RFC2 Replication factor C subunit 2 in Homo sapiens (entries 1 to 273 of 821)

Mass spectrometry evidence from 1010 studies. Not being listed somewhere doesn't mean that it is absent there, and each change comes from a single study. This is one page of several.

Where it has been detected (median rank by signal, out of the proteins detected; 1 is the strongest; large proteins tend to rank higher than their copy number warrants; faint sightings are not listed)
  SK-MEL-239 cells | #74 of 4700 (1 study)
  D283 Med cells | #680 of 9600 (1 study)
  iPSC-derived midbrain progenitor cells | #600 of 6700 (1 study)
  AC16 cells | #610 of 6500 (2 studies, 260 to 970)
  osteosarcoma cells | #680 of 7100 (1 study)
  giant cell tumor of bone cells | #710 of 7000 (1 study)
  NCI-H660 cells | #840 of 9500 (1 study)
  K029A cells | #720 of 6600 (1 study)
  Flp-In 293 cells | #780 of 7700 (1 study)
  lymphoma cell lines | #860 of 9100 (1 study)
  1321N1 cells | #980 of 11000 (1 study)
  Flp-In T-REx 293 cells | #900 of 8300 (1 study)
  HaCaT cells (Homo sapiens with Human alphaherpesvirus 1) | #760 of 5800 (1 study)
  Mast97 cells | #940 of 8700 (1 study)
  NCI-H1975 cells | #760 of 5500 (2 studies, 260 to 1300)
  KYSE-270 cells | #970 of 8300 (1 study)
  cervical squamous cell carcinoma cells | #850 of 6300 (1 study)
  Merkel cell carcinoma xenograft tumor (Homo sapiens with Mus musculus) | #1100 of 11000 (1 study)
  LS180 cells | #1200 of 11000 (1 study)
  NALM-6 cells | #1000 of 8100 (1 study)
  MDA-MB-231-LM2 cells | #840 of 5600 (1 study)
  CD4+ T cells | #980 of 7700 (3 studies, 960 to 1500)
  MAST109 cells | #1100 of 8700 (1 study)
  Jurkat cells | #880 of 5600 (19 studies, middle half 720 to 1100)
  trophectoderm-like cells | #1100 of 8600 (1 study)
  CD4+ CAR-T cells | #850 of 5100 (1 study)
  neural stem cells | #1100 of 8400 (2 studies, 850 to 1300)
  A2780 cells | #1000 of 7300 (3 studies, 830 to 1300)
  HEK293 Flp-In cells | #1100 of 8400 (1 study)
  COR-L24 cells | #1100 of 8500 (1 study)
  SK-MEL-2 cells | #1000 of 6600 (1 study)
  SW480 cells | #1000 of 6700 (8 studies, middle half 890 to 1100)
  SU.86.86 cells | #1100 of 7900 (1 study)
  LX-2 cells | #1100 of 7300 (2 studies)
  K562 cells | #1000 of 5900 (23 studies, middle half 860 to 1300)
  CD8+ CAR-T cells | #1000 of 6400 (1 study)
  KBM-7 cells | #1100 of 7500 (1 study)
  KCNR cells | #1200 of 8700 (1 study)
  EA.hy926 cells | #1200 of 7900 (2 studies, 980 to 1500)
  mobilized peripheral blood CD34+ cells | #1200 of 8300 (1 study)
  embryonic stem cells | #1200 of 7100 (6 studies, 660 to 2300)
  A431 cells | #1100 of 6200 (4 studies, 840 to 2400)
  SK-N-BE(2) cells | #1100 of 6600 (2 studies, 1100 to 1200)
  HMC3 cells | #1300 of 8100 (2 studies, 1200 to 1300)
  RT-112 cells | #730 of 2600 (2 studies, 310 to 1100)
  A549-ACE2 cells | #1100 of 5700 (3 studies, 1100 to 1400)
  PNT1A cells | #1000 of 5300 (1 study)
  hematopoietic stem cells | #850 of 3500 (1 study)
  HEL cells | #1100 of 5500 (1 study)
  OECM-1 cells | #1200 of 6700 (1 study)
  colon cancer cells | #1100 of 6100 (1 study)
  neural progenitor cells | #1200 of 6500 (4 studies, 800 to 1600)
  CHME3 cells | #910 of 3800 (1 study)
  lymphoblastoid cells | #900 of 3600 (2 studies, 890 to 920)
  SCaBER cells | #1100 of 5400 (1 study)
  RPMI-8226 cells | #1200 of 6200 (2 studies, 960 to 1400)
  gastric cancer cell lines | #1300 of 7500 (1 study)
  ML-2 cells | #1200 of 5800 (1 study)
  OMM2.3 cells | #870 of 3300 (1 study)
  TEX cells | #1300 of 6800 (1 study)
  induced pluripotent stem cells | #1300 of 7000 (20 studies, middle half 1000 to 1500)
  MNT-1 cells | #1200 of 5800 (2 studies, 680 to 1700)
  A549-ACE2 cells (Homo sapiens with Severe acute respiratory syndrome coronavirus 2) | #1200 of 5700 (3 studies, 1100 to 1400)
  SK-N-BE(2) cells (Homo sapiens with Human alphaherpesvirus 3) | #1200 of 5600 (1 study)
  bone marrow plasma cells | #1200 of 5900 (1 study)
  MOLT-4 cells | #1200 of 5600 (2 studies, 1000 to 1300)
  U2OS cells | #1100 of 5000 (19 studies, middle half 900 to 1300)
  LP-1 cells | #1400 of 8100 (1 study)
  NCI-H23 cells | #1200 of 5400 (2 studies, 1100 to 1200)
  JeKo-1 cells | #1200 of 5500 (1 study)
  pluripotent stem cells | #1200 of 5600 (1 study)
  prostate cancer cells | #1400 of 8400 (2 studies, 1400 to 1500)
  OCI-AML2 cells | #1200 of 5200 (2 studies, 910 to 1400)
  RS4;11 cells | #1200 of 5800 (1 study)
  A549-ACE2 cells (Homo sapiens with Severe acute respiratory syndrome-related coronavirus) | #1200 of 5700 (1 study)
  ALL-SIL cells | #910 of 3300 (1 study)
  T-ALL cells | #1100 of 4800 (2 studies, 830 to 1400)
  Burkitt lymphoma tumor | #1100 of 4900 (1 study)
  SUP-T1 cells | #830 of 2700 (2 studies, 820 to 830)
  GSC456 glioblastoma stem cells | #1300 of 7000 (1 study)
  SKOV3-IP1 cells | #1300 of 6300 (1 study)
  PEER cells | #940 of 3400 (1 study)
  SD-1 cells | #1200 of 5700 (1 study)
  KG-1 cells | #1300 of 6000 (1 study)
  embryoid bodies | #1400 of 7200 (1 study)
  naive pluripotent stem cells | #1100 of 4300 (1 study)
  KG-1a cells | #1300 of 6000 (1 study)
  22Rv1 cells | #1200 of 5100 (9 studies, middle half 840 to 1500)
  MD55A3 cells | #1400 of 7700 (1 study)
  SH-SY5Y cells | #1400 of 7500 (13 studies, middle half 1000 to 1800)
  H441 cells | #1400 of 7600 (3 studies, 1300 to 1500)
  T-REx-293 cells | #1400 of 7100 (2 studies, 1200 to 1600)
  P12-ICHIKAWA cells | #950 of 3300 (1 study)
  QBI-293 cells | #1400 of 7000 (1 study)
  Ewing sarcoma xenograft tumors (Homo sapiens with Mus musculus) | #1200 of 5600 (1 study)
  C-28/I2 cells | #1000 of 3800 (1 study)
  HCT116 cells | #1200 of 5100 (34 studies, middle half 1000 to 1300)
  LOUCY cells | #1000 of 3600 (1 study)
  ERα-CALUX cells | #1100 of 4700 (1 study)
  SaOS-2 cells | #1200 of 5400 (2 studies, 910 to 1500)
  JSQ-3 cells | #950 of 3300 (1 study)
  PLB-985 cells | #1300 of 5900 (1 study)
  A431/CCKBR cells | #1000 of 3500 (1 study)
  CCRF-CEM cells | #1000 of 3600 (1 study)
  A375R cells | #1300 of 5600 (1 study)
  UM-UC-3 cells | #1100 of 4100 (2 studies, 1000 to 1100)
  imBMEP-A cells | #1000 of 3500 (1 study)
  BT-549 cells | #1300 of 5900 (4 studies, 950 to 1700)
  Huh7 cells (Homo sapiens with MERS coronavirus) | #1400 of 6900 (1 study)
  A1847 cells | #1100 of 4400 (1 study)
  HEK293 cells | #1300 of 5700 (50 studies, middle half 1100 to 1400)
  HPB-ALL cells | #970 of 3200 (1 study)
  DU145 cells | #1300 of 6200 (2 studies, 1200 to 1500)
  bladder cancer cell lines | #1200 of 4900 (1 study)
  MOLT-16 cells | #1000 of 3400 (1 study)
  neuroblastoma cells | #900 of 2700 (2 studies, 570 to 1200)
  U251 cells | #1300 of 5400 (3 studies, 1100 to 1700)
  EOL-1 cells | #1300 of 5900 (1 study)
  OVCAR-8 cells | #1300 of 6000 (3 studies, 1200 to 1800)
  NB1 cells | #1600 of 8300 (2 studies, 1200 to 2000)
  stem cell-derived cerebral organoids | #1300 of 5600 (1 study)
  Hep3B2.1-7 cells | #1400 of 6600 (1 study)
  SW1463 cells | #1600 of 8600 (1 study)
  HaCaT cells | #1500 of 7100 (4 studies, 730 to 1900)
  A673 cells | #1300 of 5900 (2 studies, 1200 to 1500)
  SK-N-BE(2)-C cells | #1200 of 4700 (1 study)
  LM2 cells | #1500 of 7400 (1 study)
  MV4-11 cells | #1400 of 6300 (6 studies, 1200 to 2000)
  U1 cells (Homo sapiens with Human immunodeficiency virus 1) | #1400 of 6400 (1 study)
  iPSC-derived cardiac cells | #1500 of 6800 (1 study)
  T24 cells | #1200 of 4400 (4 studies, 380 to 1500)
  leukemic stem/progenitor cells | #1600 of 7800 (1 study)
  iPS cells | #1000 of 3400 (5 studies, 790 to 1400)
  NT2 cells | #1400 of 6100 (2 studies, 1300 to 1500)
  ventricular zone | #920 of 2600 (1 study)
  H1299 cells | #1600 of 7300 (3 studies, 950 to 2400)
  293T cells (Homo sapiens with Severe acute respiratory syndrome coronavirus 2) | #1600 of 7600 (1 study)
  IGROV1 cells | #1300 of 5200 (1 study)
  PL-21 cells | #1400 of 5700 (1 study)
  LNCaP-abl cells | #790 of 1900 (1 study)
  HT-29 cells | #1500 of 7100 (6 studies, 1300 to 2900)
  HEK293T cells | #1300 of 5300 (46 studies, middle half 1100 to 1700)
  iPSC-derived neurons | #1500 of 6800 (6 studies, 860 to 4500)
  HAP1 cells | #1500 of 7000 (12 studies, middle half 1200 to 1600)
  Mono-Mac-6 cells | #1400 of 6000 (1 study)
  tumor pericytes | #1400 of 5600 (1 study)
  NCI-H838 cells | #1000 of 3100 (1 study)
  MFM223 and MDA-MB-231 cells | #1500 of 6900 (1 study)
  HD-MB03 cells | #1200 of 4300 (2 studies, 1200 to 1300)
  OPM-2 cells | #1700 of 8100 (1 study)
  IMR-90 cells | #1600 of 7500 (1 study)
  SQ20B cells | #1100 of 3200 (1 study)
  HFF-1 cells (Homo sapiens with Human betaherpesvirus 5) | #1300 of 5100 (1 study)
  SNU-423 cells | #1500 of 6600 (1 study)
  KARPAS-45 cells | #1100 of 3400 (1 study)
  T cells | #1200 of 3700 (7 studies, 750 to 2000)
  Caco-2 cells | #1400 of 5700 (4 studies, 96 to 1900)
  OCI-Ly1 cells | #1700 of 7900 (1 study)
  EBC-1 cells | #1600 of 7100 (1 study)
  RKO cells | #1400 of 5200 (9 studies, middle half 1000 to 1800)
  HK-2 cells | #1300 of 4600 (2 studies, 920 to 1700)
  ES-2 cells | #1300 of 4800 (1 study)
  MOLM-13 cells | #1500 of 5800 (3 studies, 1200 to 1700)
  cultured cancer cells | #1800 of 8300 (1 study)
  BE(2)-C cells | #1400 of 5400 (2 studies, 1200 to 1600)
  Ramos cells | #1300 of 4500 (5 studies, 800 to 1500)
  iPSC-derived cardiomyocyte differentiation culture | #1300 of 4400 (1 study)
  BT-474 cells | #1500 of 5800 (4 studies, 1300 to 1900)
  SW620 cells | #1400 of 5000 (6 studies, 940 to 1700)
  pancreatic cancer cells | #1500 of 6300 (3 studies, 1200 to 2900)
  BLM cells | #1700 of 7700 (1 study)
  Ishikawa cells | #1400 of 5400 (2 studies, 1100 to 1800)
  LPS141 cells | #1600 of 6600 (1 study)
  NT2-D1 cells | #1400 of 4800 (1 study)
  HL-60 cells | #1500 of 5500 (4 studies, 1000 to 2400)
  A549 cells (Homo sapiens with Influenza A virus) | #1700 of 7100 (4 studies, 1400 to 1900)
  H1944 cells | #1000 of 2700 (1 study)
  iPSC-derived cardiomyocytes | #1600 of 6200 (5 studies, 860 to 3000)
  KM12SM cells | #1600 of 6700 (1 study)
  MIA PaCa-2 cells | #1400 of 5200 (11 studies, middle half 1300 to 1800)
  U937 cells | #1500 of 5400 (6 studies, 1100 to 1900)
  THP-1 cells | #1500 of 5500 (14 studies, middle half 1300 to 1700)
  activated CD4+ T cells | #1200 of 3400 (1 study)
  hCMEC/D3 cells | #1500 of 5500 (2 studies, 1200 to 1800)
  Huh7 cells | #1700 of 7200 (11 studies, middle half 1400 to 2000)
  SeAx cells | #1200 of 3500 (1 study)
  OCI cells | #1100 of 2900 (1 study)
  pancreatic duct-like organoids | #1500 of 5200 (2 studies, 720 to 2200)
  NCI-H1568 cells | #1700 of 7200 (1 study)
  A375 cells | #1600 of 6000 (13 studies, middle half 1500 to 1700)
  OCI-AML5 cells | #1600 of 5900 (1 study)
  SIG-M5 cells | #1600 of 5800 (1 study)
  SK-MEL-147 cells | #1800 of 8000 (1 study)
  VM-Cub-1 cells | #1000 of 2400 (1 study)
  bone marrow mesenchymal stem cells | #1500 of 5500 (2 studies, 1500 to 1600)
  Panc-1 cells | #1700 of 6600 (5 studies, 1400 to 2300)
  293T cells | #1500 of 5400 (2 studies, 1500 to 1600)
  HEK293T cells (Homo sapiens with Severe acute respiratory syndrome coronavirus 2) | #1500 of 5200 (1 study)
  GP2d cells | #1600 of 6200 (1 study)
  HSB-2 cells | #1200 of 3300 (1 study)
  HCT-15 cells | #1600 of 5900 (2 studies, 1500 to 1800)
  SKM-1 cells | #1600 of 6000 (1 study)
  451Lu cells | #1300 of 4000 (1 study)
  mesangial cells | #1700 of 6800 (1 study)
  HEL92.1.7 cells | #1600 of 5800 (1 study)
  Huh7 cells (Homo sapiens with SARS coronavirus) | #1700 of 6500 (1 study)
  MM6 cells | #1600 of 5900 (1 study)
  SUM159PT cells | #1600 of 5600 (5 studies, 1200 to 2300)
  MDA-MB-231 cells | #1400 of 4600 (36 studies, middle half 1200 to 1900)
  DLD-1 cells | #1300 of 3800 (9 studies, middle half 1200 to 1400)
  neural stem cell spheroids | #1100 of 2600 (1 study)
  PL45 cells | #1100 of 2500 (1 study)
  C1R cells | #1000 of 2200 (1 study)
  SW48 cells | #1200 of 3400 (1 study)
  SET-2 cells | #1700 of 5900 (1 study)
  WaGa cells (Homo sapiens with Merkel cell polyomavirus) | #1400 of 4200 (1 study)
  MelJuSo cells | #1500 of 5000 (2 studies, 1400 to 1700)
  HMy2.C1R cells | #1900 of 7700 (1 study)
  JHOC-5 cells | #1800 of 6900 (2 studies, 1700 to 1900)
  LNCaP cells | #1700 of 6000 (7 studies, 1400 to 3200)
  iPSC-derived astrocytes (Homo sapiens with JC polyomavirus) | #1900 of 7600 (1 study)
  low-density neutrophils | #1200 of 3200 (1 study)
  SF188 cells | #1100 of 2800 (1 study)
  HFF-1 cells | #1900 of 7200 (2 studies, 1600 to 2100)
  BEAS-2B cells | #1600 of 5200 (2 studies, 1400 to 1800)
  hTERT RPE-1 cells | #1900 of 7100 (3 studies, 1600 to 2500)
  H460 cells | #1500 of 4800 (2 studies, 1200 to 1800)
  NCI-H1650 cells | #1300 of 3300 (1 study)
  RD cells | #1900 of 7700 (2 studies, 1500 to 2400)
  CHLA-266 cells | #1200 of 2700 (1 study)
  1BR3-hTERT cells | #1900 of 7400 (1 study)
  CaOV3 cells | #1600 of 5000 (1 study)
  NCI-H2030 cells | #1700 of 5600 (2 studies, 1500 to 1900)
  MM.1S cells | #1700 of 5600 (8 studies, middle half 1500 to 1800)
  A549 cells | #1800 of 6500 (23 studies, middle half 1500 to 2200)
  olfactory neuroepithelial cells | #1200 of 2900 (1 study)
  SNU-C5 cells (Homo sapiens with Escherichia coli) | #2100 of 9100 (1 study)
  Huh1 cells | #1700 of 5900 (2 studies, 1600 to 1800)
  PeTa cells | #1400 of 3700 (1 study)
  UT-7 cells | #1700 of 5900 (1 study)
  H9 embryonic stem cells | #1500 of 4600 (1 study)
  AML cells | #1700 of 5800 (4 studies, 1200 to 2600)
  Kasumi-1 cells | #1500 of 4500 (3 studies, 1400 to 2000)
  fibroblasts (Homo sapiens with Human betaherpesvirus 5) | #1900 of 6900 (1 study)
  cancer cell lines | #1900 of 6900 (2 studies, 1200 to 2600)
  92-1 cells | #1200 of 2900 (1 study)
  MCF7 and T47D cells | #2000 of 7400 (1 study)
  SCC61 cells | #1300 of 3300 (1 study)
  HUVEC-CS cells | #1800 of 5900 (1 study)
  LS174T cells | #1600 of 4700 (2 studies, 1400 to 1800)
  Calu-3 cells (Homo sapiens with Severe acute respiratory syndrome coronavirus 2) | #2000 of 7400 (4 studies, 1700 to 2600)
  DKFZ-BT66 cells | #1700 of 5700 (1 study)
  DAOY cells | #1800 of 5900 (2 studies, 1200 to 2300)
  SNU-C5 cells | #2100 of 8000 (1 study)
  BT-20 cells | #2100 of 8100 (1 study)
  HPNE cells | #1600 of 4900 (1 study)
  KM12C cells | #1900 of 6800 (1 study)
  WM239A cells | #2000 of 7200 (1 study)
  PSN1 cells | #2200 of 8900 (1 study)
  SK-MEL-28 cells | #1900 of 7000 (2 studies, 1700 to 2200)
  HBEC3-KT cells | #1600 of 4600 (1 study)
  CD34+ hematopoietic stem/progenitor cells | #1900 of 7000 (1 study)
  HT-1080 cells | #1700 of 5000 (5 studies, 1100 to 1700)
  HepAD38 cells | #1500 of 4400 (1 study)
  prostate tumor orthograft (Homo sapiens with Mus musculus) | #1300 of 3000 (1 study)
  hESC-derived organoids | #2000 of 7200 (1 study)
  ME-1 cells | #1800 of 5800 (1 study)
  LN-229 cells | #1300 of 2900 (1 study)
  osteoblasts | #2000 of 7100 (1 study)
  Expi293F cells | #1400 of 3400 (1 study)
  AsPC-1 cells | #1700 of 5300 (2 studies, 1600 to 1900)
  HepG2 cells | #1800 of 6000 (20 studies, middle half 1500 to 2100)
  HSMM-C3 cells | #1500 of 4100 (1 study)